Title: Sarkosyl-insoluble proteins of post-mortem human cingulate gyrus from control subjects (1 to 272 of 1088)

Cingulate gyrus cortex was taken from frozen post-mortem brains of people without a synucleinopathy. The tissue was homogenized, treated with the detergent sarkosyl and a nuclease, mixed with sucrose and ultracentrifuged. The pelleted material, which resists detergent solubilization, was analysed. This is the method used to isolate aggregated alpha-synuclein from Parkinson's disease and multiple system atrophy brains, so these control pellets show what sediments from tissue without a synucleinopathy.

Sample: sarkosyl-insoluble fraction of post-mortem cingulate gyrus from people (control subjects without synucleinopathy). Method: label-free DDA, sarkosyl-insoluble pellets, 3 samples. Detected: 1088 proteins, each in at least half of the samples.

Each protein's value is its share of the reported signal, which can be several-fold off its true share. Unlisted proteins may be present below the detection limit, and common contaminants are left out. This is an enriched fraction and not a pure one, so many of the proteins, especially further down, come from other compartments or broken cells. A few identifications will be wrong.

FTH1 – Ferritin heavy chain | 35%, annotated in: cytoplasm and lysosome
FTL – Ferritin light chain | 7.9%, annotated in: cytoplasmic vesicle and autophagosome
PLP1 – Myelin proteolipid protein | 5.4%, annotated in: cell membrane and myelin membrane
CNP – 2',3'-cyclic-nucleotide 3'-phosphodiesterase | 4.3%, annotated in: membrane and melanosome
DPYSL2 – Dihydropyrimidinase-related protein 2 | 4%
CAMK2A – Calcium/calmodulin-dependent protein kinase type II subunit alpha | 2.1%, annotated in: synapse and postsynaptic density
HAPLN2 – Hyaluronan and proteoglycan link protein 2 | 1.9%, annotated in: secreted and extracellular space
RPS27A – Ubiquitin-ribosomal protein eS31 fusion protein | 1.6%, annotated in: cytoplasm and nucleus
GAPDH – Glyceraldehyde-3-phosphate dehydrogenase | 1.4%, annotated in: cytoplasm and cytosol
VCAN – Versican core protein | 1.3%
CKMT1A – Creatine kinase U-type, mitochondrial | 1.2%, annotated in: mitochondrion
ACTB – Actin, cytoplasmic 1 | 0.78%, annotated in: cytoplasm and cytoskeleton
H1-3 – Histone H1.3 | 0.69%, annotated in: nucleus and chromosome
HAPLN1 – Hyaluronan and proteoglycan link protein 1 | 0.64%, annotated in: secreted and extracellular space
ENO2 – Gamma-enolase | 0.62%, annotated in: cytoplasm and cell membrane
LAP3 – Cytosol aminopeptidase | 0.57%, annotated in: cytoplasm
NCAN – Neurocan core protein | 0.53%, annotated in: secreted
CRYAB – Alpha-crystallin B chain | 0.52%
PSMA7 – Proteasome subunit alpha type-7 | 0.5%, annotated in: cytoplasm and nucleus
HK1 – Hexokinase-1 | 0.5%, annotated in: mitochondrion and cytoplasm
NEFL – Neurofilament light polypeptide | 0.5%, annotated in: cell projection and axon
GFAP – Glial fibrillary acidic protein | 0.48%
PSMA1 – Proteasome subunit alpha type-1 | 0.45%, annotated in: cytoplasm and nucleus
PSMA6 – Proteasome subunit alpha type-6 | 0.45%, annotated in: cytoplasm and nucleus
HBA1 – Hemoglobin subunit alpha | 0.41%
FLOT1 – Flotillin-1 | 0.41%, annotated in: cell membrane and endosome
HBB – Hemoglobin subunit beta | 0.4%
H4C1 – Histone H4 | 0.38%, annotated in: nucleus and chromosome
NEFM – Neurofilament medium polypeptide | 0.38%
PSMB1 – Proteasome subunit beta type-1 | 0.36%, annotated in: cytoplasm and nucleus
PSMB5 – Proteasome subunit beta type-5 | 0.36%, annotated in: cytoplasm and nucleus
ENO1 – Alpha-enolase | 0.34%, annotated in: cytoplasm and cell membrane
DYNC1H1 – Cytoplasmic dynein 1 heavy chain 1 | 0.33%, annotated in: cytoplasm and cytoskeleton
PSMA3 – Proteasome subunit alpha type-3 | 0.33%, annotated in: cytoplasm and nucleus
TKT – Transketolase | 0.33%
PSMA5 – Proteasome subunit alpha type-5 | 0.32%, annotated in: cytoplasm and nucleus
FLOT2 – Flotillin-2 | 0.31%, annotated in: cell membrane and membrane
HSPG2 – Basement membrane-specific heparan sulfate proteoglycan core protein | 0.3%, annotated in: secreted and extracellular space
APOE – Apolipoprotein E | 0.29%, annotated in: secreted and extracellular space
GOT1 – Aspartate aminotransferase, cytoplasmic | 0.28%, annotated in: cytoplasm
FGG – Fibrinogen gamma chain | 0.27%
PSAP – Prosaposin | 0.26%
GOT2 – Aspartate aminotransferase, mitochondrial | 0.26%, annotated in: mitochondrion and cell membrane
TINAGL1 – Tubulointerstitial nephritis antigen-like | 0.26%, annotated in: secreted
MVP – Major vault protein | 0.25%, annotated in: cytoplasm and nucleus
CAMK2B – Calcium/calmodulin-dependent protein kinase type II subunit beta | 0.24%, annotated in: cytoplasm and cytoskeleton
PSMA4 – Proteasome subunit alpha type-4 | 0.24%, annotated in: cytoplasm and nucleus
ACO2 – Aconitate hydratase, mitochondrial | 0.22%
CBR1 – Carbonyl reductase [NADPH] 1 | 0.22%, annotated in: cytoplasm
AHCY – Adenosylhomocysteinase | 0.21%, annotated in: cytoplasm and melanosome
PSMB2 – Proteasome subunit beta type-2 | 0.2%, annotated in: cytoplasm and nucleus
MCCC2 – Methylcrotonoyl-CoA carboxylase beta chain, mitochondrial | 0.2%, annotated in: mitochondrion
MDH2 – Malate dehydrogenase, mitochondrial | 0.19%, annotated in: mitochondrion
CKB – Creatine kinase B-type | 0.18%, annotated in: cytoplasm and cytosol
RPS8 – Small ribosomal subunit protein eS8 | 0.18%, annotated in: cytoplasm and membrane
MOG – Myelin-oligodendrocyte glycoprotein | 0.18%, annotated in: cell membrane
MOBP – Myelin-associated oligodendrocyte basic protein | 0.18%, annotated in: cytoplasm and perinuclear region
TPI1 – Triosephosphate isomerase | 0.17%, annotated in: cytoplasm
ACTA2 – Actin, aortic smooth muscle | 0.17%, annotated in: cytoplasm and cytoskeleton
FGB – Fibrinogen beta chain | 0.17%, annotated in: secreted
CNTN1 – Contactin-1 | 0.16%, annotated in: cell membrane
CRMP1 – Dihydropyrimidinase-related protein 1 | 0.16%, annotated in: cytoplasm and cytoskeleton
PSMB7 – Proteasome subunit beta type-7 | 0.16%, annotated in: cytoplasm and nucleus
APEH – Acylamino-acid-releasing enzyme | 0.15%, annotated in: cytoplasm
PSMB3 – Proteasome subunit beta type-3 | 0.15%, annotated in: cytoplasm and nucleus
GNAO1 – Guanine nucleotide-binding protein G(o) subunit alpha | 0.15%, annotated in: cell membrane and membrane
LDHB – L-lactate dehydrogenase B chain | 0.15%, annotated in: cytoplasm and mitochondrion
FSCN1 – Fascin | 0.15%, annotated in: cytoplasm and cytosol
TNR – Tenascin-R | 0.15%, annotated in: secreted and extracellular space
PSMB4 – Proteasome subunit beta type-4 | 0.15%, annotated in: cytoplasm and nucleus
MDH1 – Malate dehydrogenase, cytoplasmic | 0.14%, annotated in: cytoplasm and cytosol
ALB – Albumin | 0.14%, annotated in: secreted
ACAN – Aggrecan core protein | 0.14%
FGA – Fibrinogen alpha chain | 0.14%, annotated in: secreted
CAT – Catalase | 0.14%, annotated in: peroxisome
MYH9 – Myosin-9 | 0.14%, annotated in: cytoplasm and cytoskeleton
H1-0 – Histone H1.0 | 0.13%, annotated in: nucleus and chromosome
SPTAN1 – Spectrin alpha chain, non-erythrocytic 1 | 0.13%
PSMA2 – Proteasome subunit alpha type-2 | 0.13%, annotated in: cytoplasm and nucleus
BCAN – Brevican core protein | 0.13%, annotated in: secreted and extracellular space
PEBP1 – Phosphatidylethanolamine-binding protein 1 | 0.12%, annotated in: cytoplasm
INA – Alpha-internexin | 0.12%
PSMB6 – Proteasome subunit beta type-6 | 0.12%, annotated in: cytoplasm and nucleus
DPYSL3 – Dihydropyrimidinase-related protein 3 | 0.12%, annotated in: cytoplasm and cell projection
STX1B – Syntaxin-1B | 0.12%, annotated in: membrane and nucleus
GPI – Glucose-6-phosphate isomerase | 0.12%
SIRT2 – NAD-dependent protein deacetylase sirtuin-2 | 0.11%, annotated in: nucleus and cytoplasm
RPL27 – Large ribosomal subunit protein eL27 | 0.11%, annotated in: cytoplasm and cytosol
RPL18 – 60S ribosomal protein L18 | 0.1%
DLAT – Dihydrolipoyllysine-residue acetyltransferase component of pyruvate dehydrogenase complex, mitochondrial | 0.1%, annotated in: mitochondrion
CD9 – CD9 antigen | 0.1%, annotated in: cell membrane and membrane
HSPA2 – Heat shock-related 70 kDa protein 2 | 0.099%, annotated in: cytoplasm and cytoskeleton
STOM – Stomatin | 0.099%, annotated in: cell membrane and cytoplasm
HNRNPA2B1 – Heterogeneous nuclear ribonucleoproteins A2/B1 | 0.099%, annotated in: nucleus and nucleoplasm
PPIA – Peptidyl-prolyl cis-trans isomerase A | 0.098%, annotated in: cytoplasm and secreted
QDPR – Dihydropteridine reductase | 0.098%
ALDOA – Fructose-bisphosphate aldolase A | 0.097%, annotated in: cytoplasm and myofibril
RHOG – Rho-related GTP-binding protein RhoG | 0.094%, annotated in: cell membrane
SPTBN1 – Spectrin beta chain, non-erythrocytic 1 | 0.094%, annotated in: cytoplasm and cytoskeleton
IGHG1 – Immunoglobulin heavy constant gamma 1 | 0.09%, annotated in: secreted and cell membrane
GSN – Gelsolin | 0.09%
CLTC – Clathrin heavy chain | 0.09%
MYO1D – Unconventional myosin-Id | 0.09%, annotated in: cytoplasm and perikaryon
HSPA8 – Heat shock cognate 71 kDa protein | 0.09%, annotated in: cytoplasm and melanosome
LGALS1 – Galectin-1 | 0.088%, annotated in: secreted and extracellular space
TUBA4A – Tubulin alpha-4A chain | 0.088%, annotated in: cytoplasm and cytoskeleton
PMP2 – Myelin P2 protein | 0.088%, annotated in: cytoplasm
EPHX1 – Epoxide hydrolase 1 | 0.087%, annotated in: microsome membrane and endoplasmic reticulum
UCHL1 – Ubiquitin carboxyl-terminal hydrolase isozyme L1 | 0.087%, annotated in: cytoplasm and endoplasmic reticulum
ALDOC – Fructose-bisphosphate aldolase C | 0.086%
CFL1 – Cofilin-1 | 0.085%
AP2A1 – AP-2 complex subunit alpha-1 | 0.085%, annotated in: cell membrane and membrane
STXBP6 – Syntaxin-binding protein 6 | 0.084%, annotated in: cytoplasm and membrane
GMFB – Glia maturation factor beta | 0.081%
RPL15 – Large ribosomal subunit protein eL15 | 0.08%, annotated in: cytoplasm
TUBB4A – Tubulin beta-4A chain | 0.075%, annotated in: cytoplasm and cytoskeleton
GDA – Guanine deaminase | 0.075%
RPL23A – 60S ribosomal protein L23a | 0.075%
NEFH – Neurofilament heavy polypeptide | 0.074%, annotated in: cytoplasm and cytoskeleton
ATP1A3 – Sodium/potassium-transporting ATPase subunit alpha | 0.074%
YWHAZ – 14-3-3 protein zeta/delta | 0.074%, annotated in: cytoplasm and melanosome
ATP1B1 – Sodium/potassium-transporting ATPase subunit beta-1 | 0.073%, annotated in: cell membrane and apical cell membrane
NCAM1 – Neural cell adhesion molecule 1 | 0.073%
RPL8 – Large ribosomal subunit protein uL2 | 0.072%, annotated in: cytoplasm
HSP90AA1 – Heat shock protein HSP 90-alpha | 0.072%, annotated in: nucleus and cytoplasm
DNPEP – Aspartyl aminopeptidase, isoform CRA_b | 0.072%
ATP5F1B – ATP synthase F(1) complex subunit beta, mitochondrial | 0.07%, annotated in: mitochondrion
PRDX1 – Peroxiredoxin-1 | 0.07%, annotated in: cytoplasm and melanosome
RPL7A – Large ribosomal subunit protein eL8 | 0.068%, annotated in: cytoplasm
RPL6 – Large ribosomal subunit protein eL6 | 0.064%, annotated in: cytoplasm and cytosol
ATP5F1A – ATP synthase F(1) complex subunit alpha, mitochondrial | 0.064%, annotated in: mitochondrion and cell membrane
CNTNAP1 – Contactin-associated protein 1 | 0.063%, annotated in: membrane and cell junction
COL4A1 – Collagen alpha-1(IV) chain | 0.062%
PTGDS – Prostaglandin-H2 D-isomerase | 0.062%, annotated in: rough endoplasmic reticulum and nucleus
NSF – Vesicle-fusing ATPase | 0.062%, annotated in: cytoplasm
GDI1 – Rab GDP dissociation inhibitor alpha | 0.061%, annotated in: cytoplasm and Golgi
PLEC – Plectin | 0.06%, annotated in: cytoplasm and cytoskeleton
YWHAE – 14-3-3 protein epsilon | 0.06%, annotated in: nucleus and cytoplasm
COL4A2 – Collagen alpha-2(IV) chain | 0.059%, annotated in: secreted and extracellular space
GNB1 – Guanine nucleotide-binding protein G(I)/G(S)/G(T) subunit beta-1 | 0.057%
MYO5A – Unconventional myosin-Va | 0.057%
HADHA – Trifunctional enzyme subunit alpha, mitochondrial | 0.057%
CNDP2 – Cytosolic non-specific dipeptidase | 0.057%, annotated in: cytoplasm
SBDS – Ribosome maturation protein SBDS | 0.056%, annotated in: cytoplasm and nucleus
SOD2 – Superoxide dismutase [Mn], mitochondrial | 0.055%, annotated in: mitochondrion
SNAP25 – Synaptosomal-associated protein 25 | 0.055%, annotated in: cytoplasm and perinuclear region
ENDOD1 – Endonuclease domain-containing 1 protein | 0.054%, annotated in: secreted
RPL27A – 60S ribosomal protein L27a | 0.054%
BLMH – Bleomycin hydrolase | 0.054%, annotated in: cytoplasm and cytoplasmic granule
MYADM – Myeloid-associated differentiation marker | 0.053%, annotated in: membrane
ATP6V1D – V-type proton ATPase subunit D | 0.053%, annotated in: membrane and cytoplasmic vesicle
PLEKHB1 – Pleckstrin homology domain-containing family B member 1 | 0.051%
THY1 – Thy-1 membrane glycoprotein | 0.05%
RPS6 – Small ribosomal subunit protein eS6 | 0.048%, annotated in: cytoplasm and nucleus
LAMB2 – Laminin subunit beta-2 | 0.048%, annotated in: secreted and extracellular space
CA2 – Carbonic anhydrase 2 | 0.047%, annotated in: cytoplasm and cell membrane
VSNL1 – Visinin-like protein 1 | 0.046%
GNAI2 – Guanine nucleotide-binding protein G(i) subunit alpha-2 | 0.046%, annotated in: cytoplasm and cytoskeleton
RPS9 – 40S ribosomal protein S9 | 0.046%
ATP1A1 – Sodium/potassium-transporting ATPase subunit alpha-1 | 0.046%, annotated in: cell membrane and basolateral cell membrane
RPL4 – Large ribosomal subunit protein uL4 | 0.045%, annotated in: cytoplasm
IGKC – Immunoglobulin kappa constant | 0.045%, annotated in: secreted and cell membrane
PADI2 – Protein-arginine deiminase type-2 | 0.044%, annotated in: cytoplasm
CTSD – Cathepsin D | 0.044%
PKM – Pyruvate kinase PKM | 0.044%, annotated in: cytoplasm and nucleus
LGALS3BP – Galectin-3-binding protein | 0.044%, annotated in: secreted and extracellular space
PRNP – Major prion protein | 0.043%
PSMB8 – Proteasome subunit beta type-8 | 0.043%, annotated in: cytoplasm and nucleus
RAC1 – Ras-related C3 botulinum toxin substrate 1 | 0.043%, annotated in: cell membrane and melanosome
STX1A – Syntaxin-1A | 0.043%, annotated in: cytoplasmic vesicle and secretory vesicle
PLAAT3 – Phospholipase A and acyltransferase 3 | 0.043%, annotated in: cell membrane and cytoplasm
RPL34 – Large ribosomal subunit protein eL34 | 0.043%, annotated in: cytoplasm and cytosol
FLNA – Filamin-A | 0.043%, annotated in: cytoplasm and cell cortex
NCAM2 – Neural cell adhesion molecule 2 | 0.042%
ANXA6 – Annexin A6 | 0.041%, annotated in: cytoplasm and melanosome
EPB41L3 – Band 4.1-like protein 3 | 0.041%
VDAC1 – Non-selective voltage-gated ion channel VDAC1 | 0.041%, annotated in: mitochondrion and cell membrane
DPYSL4 – Dihydropyrimidinase-related protein 4 | 0.041%, annotated in: cytoplasm
PSAT1 – Phosphoserine aminotransferase | 0.041%
HSP90AB1 – Heat shock protein HSP 90-beta | 0.041%, annotated in: cytoplasm and melanosome
DPP10 – Inactive dipeptidyl peptidase 10 | 0.04%, annotated in: cell membrane
ARF4 – ADP-ribosylation factor 4 | 0.039%
FN1 – Fibronectin | 0.039%, annotated in: secreted and extracellular space
RPL35 – Large ribosomal subunit protein uL29 | 0.039%, annotated in: cytoplasm
CCT8 – T-complex protein 1 subunit theta | 0.039%, annotated in: cytoplasm and cytoskeleton
PGK1 – Phosphoglycerate kinase 1 | 0.038%, annotated in: cytoplasm and cytosol
PGAM1 – Phosphoglycerate mutase 1 | 0.038%
NIPSNAP3A – Protein NipSnap homolog 3A | 0.038%, annotated in: cytoplasm and cytosol
HNRNPA3 – Heterogeneous nuclear ribonucleoprotein A3 | 0.038%, annotated in: nucleus
DLD – Dihydrolipoyl dehydrogenase, mitochondrial | 0.038%, annotated in: mitochondrion and nucleus
PARK7 – Parkinson disease protein 7 | 0.038%, annotated in: cell membrane and cytoplasm
TUBB2A – Tubulin beta-2A chain | 0.037%, annotated in: cytoplasm and cytoskeleton
RPL14 – Large ribosomal subunit protein eL14 | 0.037%, annotated in: cytoplasm
ARL6IP5 – PRA1 family protein 3 | 0.037%, annotated in: endoplasmic reticulum and cell membrane
APP – Amyloid-beta precursor protein | 0.037%
MBP – Myelin basic protein | 0.036%
SEPTIN7 – Septin-7 | 0.036%, annotated in: cytoplasm and chromosome
DECR1 – 2,4-dienoyl-CoA reductase [(3E)-enoyl-CoA-producing], mitochondrial | 0.036%, annotated in: mitochondrion
CLU – Clusterin | 0.036%, annotated in: secreted and cytoplasm
RPL24 – Large ribosomal subunit protein eL24 | 0.036%, annotated in: cytoplasm
PHGDH – D-3-phosphoglycerate dehydrogenase | 0.035%
MAPT – Microtubule-associated protein | 0.035%
RPL7 – Large ribosomal subunit protein uL30 | 0.035%, annotated in: cytoplasm
PRDX6 – Peroxiredoxin-6 | 0.035%, annotated in: cytoplasm and lysosome
RPL13A – Large ribosomal subunit protein uL13 | 0.035%, annotated in: cytoplasm
SOD1 – Superoxide dismutase [Cu-Zn] | 0.034%, annotated in: cytoplasm and nucleus
RPL13 – Large ribosomal subunit protein eL13 | 0.034%, annotated in: cytoplasm
TBC1D10B – TBC1 domain family member 10B | 0.034%, annotated in: cytoplasm and cell membrane
RPL21 – Large ribosomal subunit protein eL21 | 0.034%, annotated in: cytoplasm and cytosol
YWHAG – 14-3-3 protein gamma | 0.034%, annotated in: cytoplasm and cytosol
H2BC18 – Histone H2B type 2-F | 0.034%, annotated in: nucleus and chromosome
RAB10 – Ras-related protein Rab-10 | 0.034%, annotated in: cytoplasmic vesicle membrane and Golgi
GPM6A – Neuronal membrane glycoprotein M6-a | 0.034%, annotated in: cell membrane and cell projection
RPL36 – Large ribosomal subunit protein eL36 | 0.034%, annotated in: cytoplasm and cytosol
VDAC2 – Voltage-dependent anion-selective channel protein 2 | 0.034%
RPL32 – 60S ribosomal protein L32 | 0.033%
AQP1 – Aquaporin-1 | 0.033%, annotated in: cell membrane
ALDH7A1 – Alpha-aminoadipic semialdehyde dehydrogenase | 0.033%
PRDX2 – Peroxiredoxin-2 | 0.033%, annotated in: cytoplasm
WDR1 – WD repeat-containing protein 1 | 0.033%, annotated in: cytoplasm and cytoskeleton
LLGL1 – Lethal(2) giant larvae protein homolog 1 | 0.033%, annotated in: early endosome membrane and Golgi
TPP1 – Tripeptidyl-peptidase 1 | 0.033%, annotated in: lysosome and melanosome
SEPTIN8 – Septin-8 | 0.032%, annotated in: cytoplasm and cytoskeleton
HSPA12A – Heat shock 70 kDa protein 12A | 0.032%, annotated in: cytoplasm and nucleus
LAMC1 – Laminin subunit gamma-1 | 0.031%, annotated in: secreted and extracellular space
VCP – Transitional endoplasmic reticulum ATPase | 0.031%, annotated in: cytoplasm and cytosol
H2BC21 – Histone H2B type 2-E | 0.031%, annotated in: nucleus and chromosome
SYN1 – Synapsin-1 | 0.031%, annotated in: synapse and Golgi
NPEPPS – Aminopeptidase | 0.031%
CAV1 – Caveolin-1 | 0.03%, annotated in: Golgi and cell membrane
PSMD3 – 26S proteasome non-ATPase regulatory subunit 3 | 0.03%
GYG1 – Glycogenin-1 | 0.03%, annotated in: cytoplasm and nucleus
ANXA5 – Annexin A5 | 0.029%
DPYSL5 – Dihydropyrimidinase-related protein 5 | 0.029%, annotated in: cytoplasm
DNM1 – Dynamin-1 | 0.028%
EEF1A1 – Elongation factor 1-alpha 1 | 0.028%, annotated in: cytoplasm and nucleus
YWHAB – 14-3-3 protein beta/alpha | 0.028%, annotated in: cytoplasm and melanosome
GLO1 – Lactoylglutathione lyase | 0.027%
AP2M1 – AP-2 complex subunit mu | 0.027%, annotated in: cell membrane and membrane
LDHA – L-lactate dehydrogenase A chain | 0.027%, annotated in: cytoplasm
ECHS1 – Enoyl-CoA hydratase, mitochondrial | 0.027%, annotated in: mitochondrion
RPL29 – 60S ribosomal protein L29 | 0.026%
PHLDA3 – Pleckstrin homology-like domain family A member 3 | 0.026%, annotated in: cytoplasm and membrane
RAN – GTP-binding nuclear protein Ran | 0.026%
CSRP1 – Cysteine and glycine-rich protein 1 | 0.026%, annotated in: nucleus
HP – Haptoglobin | 0.026%, annotated in: secreted
GDI2 – Rab GDP dissociation inhibitor beta | 0.025%, annotated in: cytoplasm and membrane
SYT1 – Synaptotagmin-1 | 0.025%, annotated in: cytoplasmic vesicle and secretory vesicle membrane
PTPRZ1 – Receptor-type tyrosine-protein phosphatase zeta | 0.025%, annotated in: cell membrane and secreted
ACOT7 – Cytosolic acyl coenzyme A thioester hydrolase | 0.025%, annotated in: cytoplasm and cytosol
IGHG2 – Immunoglobulin heavy constant gamma 2 | 0.025%, annotated in: secreted and cell membrane
GLUD1 – Glutamate dehydrogenase 1, mitochondrial | 0.024%, annotated in: mitochondrion and endoplasmic reticulum
ACAA2 – 3-ketoacyl-CoA thiolase, mitochondrial | 0.024%, annotated in: mitochondrion
PSMB9 – Proteasome subunit beta | 0.024%
MAG – Myelin-associated glycoprotein | 0.024%, annotated in: cell membrane and membrane raft
SSBP1 – Single-stranded DNA-binding protein, mitochondrial | 0.024%, annotated in: mitochondrion
NCL – Nucleolin | 0.024%, annotated in: nucleus and nucleolus
RPS23 – Small ribosomal subunit protein uS12 | 0.024%, annotated in: cytoplasm and cytosol
TUBB – Tubulin beta chain | 0.023%, annotated in: cytoplasm and cytoskeleton
HSD17B4 – Peroxisomal multifunctional enzyme type 2 | 0.023%, annotated in: peroxisome
PRELP – Prolargin | 0.023%, annotated in: secreted and extracellular space
LAMA5 – Laminin subunit alpha-5 | 0.023%, annotated in: secreted and extracellular space
PAFAH1B1 – Platelet-activating factor acetylhydrolase IB subunit beta | 0.023%, annotated in: cytoplasm and cytoskeleton
APOD – Apolipoprotein D | 0.023%
SLC44A1 – Choline transporter-like protein 1 | 0.022%, annotated in: cell membrane and mitochondrion
GNB2 – Guanine nucleotide-binding protein G(I)/G(S)/G(T) subunit beta-2 | 0.022%
TALDO1 – Transaldolase | 0.022%, annotated in: nucleus and cytoplasm
NME1-NME2 – Nucleoside diphosphate kinase | 0.022%
HPRT1 – Hypoxanthine-guanine phosphoribosyltransferase | 0.022%, annotated in: cytoplasm
IGHA1 – Immunoglobulin heavy constant alpha 1 | 0.022%, annotated in: secreted and cell membrane
ATP6V1A – V-type proton ATPase catalytic subunit A | 0.021%, annotated in: cytoplasm and cytosol
GDAP1 – Ganglioside-induced differentiation-associated protein 1 | 0.021%, annotated in: mitochondrion and cytoplasm

Ferritin heavy and light chains lead the list, probably because ferritin's large iron-loaded shells sediment readily. Next come the myelin proteins PLP1 and CNP, which outrank neuronal proteins such as DPYSL2 and CAMK2A, so the pellet is not a purely neuronal fraction. Further down are the hyaluronan link protein HAPLN2 and a set of 20S proteasome alpha and beta subunits. Values are percentage shares of the summed signal, not absolute amounts, and come from three individuals. This is a detergent-resistant fraction, not the whole tissue proteome, and the hemoglobin and fibrinogen probably reflect blood retained in the brain tissue.